## Staphylococcus aureus pbp3, Penicillin-binding protein 3 [A0A0H2XJ39]

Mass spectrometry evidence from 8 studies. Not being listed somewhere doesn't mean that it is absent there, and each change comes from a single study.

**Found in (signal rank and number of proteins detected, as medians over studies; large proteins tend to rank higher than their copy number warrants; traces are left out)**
- cultured cells | no. 700 of 1300 (8 studies, middle half 600 to 830)

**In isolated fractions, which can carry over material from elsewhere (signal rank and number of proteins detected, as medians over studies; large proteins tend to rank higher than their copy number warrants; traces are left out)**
- cultured cells, culture medium | no. 220 of 1400 (1 study)

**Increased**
- pooled human serum (2 h) vs RPMI 1640 medium (2 h) [Staphylococcus aureus strain BPH2819 cultured cells]: 4.2x (n=6)
- 6 h vs 3 h of growth [secreted proteins from Staphylococcus aureus USA300 LAC cultures grown in TSB]: 3.2x (n=4)
- growth in milk vs growth on BHI [Staphylococcus aureus JE2 (MRSA) cultures grown on agar]: 4.5x (n=5)
- growth in milk vs growth on bovine serum [Staphylococcus aureus JE2 (MRSA) cultures grown on agar]: 3.7x (n=5)